# Yersinia pestis YPO3839 UPF0261 protein YPO3839/y0391/YP_3209

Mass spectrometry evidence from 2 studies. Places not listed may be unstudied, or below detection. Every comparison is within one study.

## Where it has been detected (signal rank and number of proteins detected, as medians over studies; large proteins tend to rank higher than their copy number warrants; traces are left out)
cultured cells	no. 720 of 1600 (1 study)

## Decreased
Yersinia pestis KIM10+ grown in LB broth at 21 °C to mid-exponential phase | hdfR deletion vs wild type, grown at 21 °C | 2-fold (n=5)
Yersinia pestis KIM10+ grown in LB broth at 37 °C to mid-exponential phase | hdfR deletion vs wild type, grown at 37 °C | 1.5-fold (n=5)